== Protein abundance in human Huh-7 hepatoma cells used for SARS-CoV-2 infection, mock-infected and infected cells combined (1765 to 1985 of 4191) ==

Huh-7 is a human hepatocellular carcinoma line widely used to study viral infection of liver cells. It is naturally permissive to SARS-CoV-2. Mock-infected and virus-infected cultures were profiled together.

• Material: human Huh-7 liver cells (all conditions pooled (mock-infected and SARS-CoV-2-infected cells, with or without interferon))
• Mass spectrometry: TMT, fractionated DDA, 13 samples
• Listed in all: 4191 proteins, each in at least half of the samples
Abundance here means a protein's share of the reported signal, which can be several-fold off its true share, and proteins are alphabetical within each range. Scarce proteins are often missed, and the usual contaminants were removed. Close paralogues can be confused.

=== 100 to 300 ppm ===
gene name	protein
ARFIP2	Arfaptin-2
ARL8B/ARL8A	ADP-ribosylation factor-like protein 8B
ATP5IF1	ATPase inhibitor, mitochondrial
BCAM	Basal cell adhesion molecule
BPNT2	Golgi-resident adenosine 3',5'-bisphosphate 3'-phosphatase
CRYAB	Alpha-crystallin B chain
DNPEP	Aspartyl aminopeptidase
DPP4	Dipeptidyl peptidase 4
IGBP1	Immunoglobulin-binding protein 1
LUC7L3	Luc7-like protein 3
NDUFA2	NADH dehydrogenase [ubiquinone] 1 alpha subcomplex subunit 2
NDUFS8	NADH dehydrogenase [ubiquinone] iron-sulfur protein 8, mitochondrial
NLN	Neurolysin, mitochondrial
NSA2	Ribosome biogenesis protein NSA2 homolog
P3H3	Prolyl 3-hydroxylase 3
PIN1	Peptidyl-prolyl cis-trans isomerase NIMA-interacting 1
POLDIP2	Polymerase delta-interacting protein 2
PPP5C	Serine/threonine-protein phosphatase 5
RAVER1	Ribonucleoprotein PTB-binding 1
S100A4	Protein S100-A4
SMU1	WD40 repeat-containing protein SMU1
SNCG	Gamma-synuclein
STXBP3	Syntaxin-binding protein 3
SUCLA2	Succinate--CoA ligase [ADP-forming] subunit beta, mitochondrial
SVIL	Supervillin
TOE1	Target of EGR1 protein 1
WDR5	WD repeat-containing protein 5
ZC3H18	Zinc finger CCCH domain-containing protein 18
ZNF638	Zinc finger protein 638
ZPR1	Zinc finger protein ZPR1

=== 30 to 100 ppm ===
symbol	name
AAMP	Angio-associated migratory cell protein
ABCF2	ATP-binding cassette sub-family F member 2
ABHD11	sn-1-specific diacylglycerol lipase ABHD11
ABHD14B	Putative protein-lysine deacylase ABHD14B
ACAD9	Complex I assembly factor ACAD9, mitochondrial
ACE2	Angiotensin-converting enzyme 2
ACOT1/ACOT2	Acyl-coenzyme A thioesterase 1
ACOT13	Acyl-coenzyme A thioesterase 13
ADPRS	ADP-ribosylhydrolase ARH3
AGK	Acylglycerol kinase, mitochondrial
AHCTF1	Protein ELYS
ALDH3A2	Aldehyde dehydrogenase family 3 member A2
ALDH5A1	Succinate-semialdehyde dehydrogenase, mitochondrial
ALDH6A1	Methylmalonate-semialdehyde/malonate-semialdehyde dehydrogenase [acylating], mitochondrial
AP1B1	AP-1 complex subunit beta-1
APOL2	Apolipoprotein L2
ARF1/ARF3	ADP-ribosylation factor 1
ARHGEF1	Rho guanine nucleotide exchange factor 1
ARPP19	cAMP-regulated phosphoprotein 19
ASRGL1	Isoaspartyl peptidase/L-asparaginase
ATAD1	Outer mitochondrial transmembrane helix translocase
ATP6V1C1	V-type proton ATPase subunit C 1
ATXN10	Ataxin-10
BAIAP2	BAR/IMD domain-containing adapter protein 2
CAT	Catalase
CCDC22	Coiled-coil domain-containing protein 22
CCDC43	Coiled-coil domain-containing protein 43
CCDC86	Coiled-coil domain-containing protein 86
CDKN2A	Cyclin-dependent kinase inhibitor 2A
CEMIP2	Cell surface hyaluronidase CEMIP2
CERT1	Ceramide transfer protein
CKS2	Cyclin-dependent kinases regulatory subunit 2
CLDN6	Claudin-6
COPS7B	COP9 signalosome complex subunit 7b
COPZ1	Coatomer subunit zeta-1
CPVL	Probable serine carboxypeptidase CPVL
CST1	Cystatin-SN
CSTF3	Cleavage stimulation factor subunit 3
CYB5B	Cytochrome b5 type B
CYB5R3	NADH-cytochrome b5 reductase 3
DBT	Lipoamide acyltransferase component of branched-chain alpha-keto acid dehydrogenase complex, mitochondrial
DCUN1D1	DCN1-like protein 1
DDX10	Probable ATP-dependent RNA helicase DDX10
DDX52	Probable ATP-dependent RNA helicase DDX52
DDX54	ATP-dependent RNA helicase DDX54
DIABLO	Diablo IAP-binding mitochondrial protein
DMD	Dystrophin
DNAJC10	DnaJ homolog subfamily C member 10
DNASE2	Deoxyribonuclease-2-alpha
DNMT1	DNA (cytosine-5)-methyltransferase 1
DPP3	Dipeptidyl peptidase 3
DUT	Deoxyuridine 5'-triphosphate nucleotidohydrolase, mitochondrial
DYNC1I2	Cytoplasmic dynein 1 intermediate chain 2
ECI1	Enoyl-CoA delta isomerase 1, mitochondrial
EHHADH	Peroxisomal bifunctional enzyme
EIF2B4	Translation initiation factor eIF2B subunit delta
EPS15	Epidermal growth factor receptor substrate 15
FAM3C	Protein FAM3C
GBF1	Golgi-specific brefeldin A-resistance guanine nucleotide exchange factor 1
GCC2	GRIP and coiled-coil domain-containing protein 2
GIT2	ARF GTPase-activating protein GIT2
GLRX5	Glutaredoxin-related protein 5, mitochondrial
GLYR1	Cytokine-like nuclear factor N-PAC
GMPPA	Mannose-1-phosphate guanylyltransferase regulatory subunit alpha
GNG5	Guanine nucleotide-binding protein G(I)/G(S)/G(O) subunit gamma-5
GNL3L	Guanine nucleotide-binding protein-like 3-like protein
GOSR2	Golgi SNAP receptor complex member 2
GRB2	Growth factor receptor-bound protein 2
GTF2B	Transcription initiation factor IIB
HEBP2	Heme-binding protein 2
HEXIM1	Protein HEXIM1
HMOX1	Heme oxygenase 1
HNRNPLL	Heterogeneous nuclear ribonucleoprotein L-like
ICAM1	Intercellular adhesion molecule 1
IDI1	Isopentenyl-diphosphate Delta-isomerase 1
IFT27	Intraflagellar transport protein 27 homolog
IK	Protein Red
IRF2BP2	Interferon regulatory factor 2-binding protein 2
IRGQ	Immunity-related GTPase family Q protein
ITSN1	Intersectin-1
ITSN2	Intersectin-2
KIF11	Kinesin-like protein KIF11
KRR1	KRR1 small subunit processome component homolog
LACTB2	Endoribonuclease LACTB2
LAD1	Ladinin-1
LARP4	La-related protein 4
LIG1	DNA ligase 1
LRRC1	Leucine-rich repeat-containing protein 1
LRRC40	Leucine-rich repeat-containing protein 40
LRSAM1	E3 ubiquitin-protein ligase LRSAM1
LSM2	U6 snRNA-associated Sm-like protein LSm2
M0QYT0	RRM domain-containing protein
MAD1L1	Mitotic spindle assembly checkpoint protein MAD1
MAGOHB	Protein mago nashi homolog 2
MOV10	Helicase MOV-10
MRPL13	Large ribosomal subunit protein uL13m
MRPL2	Large ribosomal subunit protein uL2m
MRPL22	Large ribosomal subunit protein uL22m
MRPL38	Large ribosomal subunit protein mL38
MRPL45	Large ribosomal subunit protein mL45
MRPS15	Small ribosomal subunit protein uS15m
MRPS28	Small ribosomal subunit protein bS1m
MTG1	Mitochondrial ribosome-associated GTPase 1
MYEF2	Myelin expression factor 2
NCAPD2	Condensin complex subunit 1
NCAPH	Condensin complex subunit 2
NCLN	BOS complex subunit NCLN
NDRG3	Protein NDRG3
NDUFB4	NADH dehydrogenase [ubiquinone] 1 beta subcomplex subunit 4
NDUFS6	NADH dehydrogenase [ubiquinone] iron-sulfur protein 6, mitochondrial
NEDD8	Ubiquitin-like protein NEDD8
NES	Nestin
NIT1	Deaminated glutathione amidase
NKRF	NF-kappa-B-repressing factor
NMD3	60S ribosomal export protein NMD3
NNT	NAD(P) transhydrogenase, mitochondrial
NOC2L	Nucleolar complex protein 2 homolog
NOP53	Ribosome biogenesis protein NOP53
NSUN4	5-cytosine rRNA methyltransferase NSUN4
NUB1	NEDD8 ultimate buster 1
NUCKS1	Nuclear ubiquitous casein and cyclin-dependent kinase substrate 1
NUP155	Nuclear pore complex protein Nup155
NXF1	Nuclear RNA export factor 1
PAIP2	Polyadenylate-binding protein-interacting protein 2
PELP1	Proline-, glutamic acid- and leucine-rich protein 1
PGM2	Phosphopentomutase
PIN4	Peptidyl-prolyl cis-trans isomerase NIMA-interacting 4
PLXNB2	Plexin-B2
PNPO	Pyridoxine-5'-phosphate oxidase
POLR1C	DNA-directed RNA polymerases I and III subunit RPAC1
POLR2E	DNA-directed RNA polymerases I, II, and III subunit RPABC1
PON2	Serum paraoxonase/arylesterase 2
PPAT	Amidophosphoribosyltransferase
PPIL3	Peptidyl-prolyl cis-trans isomerase-like 3
PPP4R2	Serine/threonine-protein phosphatase 4 regulatory subunit 2
PQBP1	Polyglutamine-binding protein 1
PREB	Guanine nucleotide-exchange factor SEC12
PRP4K	Serine/threonine-protein kinase PRP4 homolog
PRPSAP2	Phosphoribosyl pyrophosphate synthase-associated protein 2
PRXL2A	Peroxiredoxin-like 2A
PSMD9	26S proteasome non-ATPase regulatory subunit 9
PSME3IP1	PSME3-interacting protein
PTER	N-acetyltaurine hydrolase
RAB21	Ras-related protein Rab-21
RAI14	Ankycorbin
RBM34	RNA-binding protein 34
RBPMS2	RNA-binding protein with multiple splicing 2
REEP5	Receptor expression-enhancing protein 5
RHEB	GTP-binding protein Rheb
RIGI	Antiviral innate immune response receptor RIG-I
RNASEH2A	Ribonuclease H2 subunit A
RNF2/RING1	E3 ubiquitin-protein ligase RING2
RPAP3	RNA polymerase II-associated protein 3
RRP15	RRP15-like protein
RRP9	U3 small nucleolar RNA-interacting protein 2
S100P	Protein S100-P
SARS2	Serine--tRNA ligase, mitochondrial
SEC23IP	SEC23-interacting protein
SEPTIN8	Septin-8
SERPINB9	Serpin B9
SFXN3	Sideroflexin-3
SHMT1	Serine hydroxymethyltransferase, cytosolic
SPARC	SPARC
SRSF4	Serine/arginine-rich splicing factor 4
STAM	Signal transducing adapter molecule 1
STK24	Serine/threonine-protein kinase 24
STRN	Striatin
STT3A	Dolichyl-diphosphooligosaccharide--protein glycosyltransferase subunit STT3A
TACC1	Transforming acidic coiled-coil-containing protein 1
TACC3	Transforming acidic coiled-coil-containing protein 3
TBC1D13	TBC1 domain family member 13
THBS1	Thrombospondin-1
THUMPD3	tRNA (guanine(6)-N(2))-methyltransferase THUMP3
TM9SF2	Transmembrane 9 superfamily member 2
TPM3	Tropomyosin 3
TSR1	Pre-rRNA-processing protein TSR1 homolog
TTN	Titin
UBAP2	Ubiquitin-associated protein 2
UBE2S	Ubiquitin-conjugating enzyme E2 S
UBL4A	Ubiquitin-like protein 4A
UROD	Uroporphyrinogen decarboxylase
USP10	Ubiquitin carboxyl-terminal hydrolase 10
VAMP8	Vesicle-associated membrane protein 8
VTA1	Vacuolar protein sorting-associated protein VTA1 homolog
WDFY1	WD repeat and FYVE domain-containing protein 1
WDR12	Ribosome biogenesis protein WDR12
WDR46	WD repeat-containing protein 46
WDR70	WD repeat-containing protein 70
XPC	DNA repair protein complementing XP-C cells
ZFPL1	Zinc finger protein-like 1
ZNF207	BUB3-interacting and GLEBS motif-containing protein ZNF207